== IARS – Isoleucine--tRNA ligase, cytoplasmic, Sus scrofa ==

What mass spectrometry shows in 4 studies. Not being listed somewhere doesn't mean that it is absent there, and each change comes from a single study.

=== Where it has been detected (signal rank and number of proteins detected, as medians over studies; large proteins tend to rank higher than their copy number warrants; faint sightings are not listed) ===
• stomach pylorus — rank 1000 of 3000 (1 study)
• proximal colon — rank 1300 of 3500 (1 study)
• duodenum — rank 1400 of 3500 (1 study)
• peripheral blood mononuclear cells — rank 1400 of 2800 (1 study)
• left atrium — rank 1900 of 5200 (1 study)
• granulosa cells — rank 1800 of 4300 (1 study)
• cecum — rank 1600 of 3500 (1 study)
• distal colon — rank 1600 of 3200 (1 study)
• right ventricle — rank 2000 of 5000 (1 study)
• ileum — rank 1700 of 3300 (1 study)
• right atrium — rank 2200 of 5200 (1 study)
• left ventricle — rank 2200 of 5000 (1 study)
• jejunum — rank 2000 of 3500 (1 study)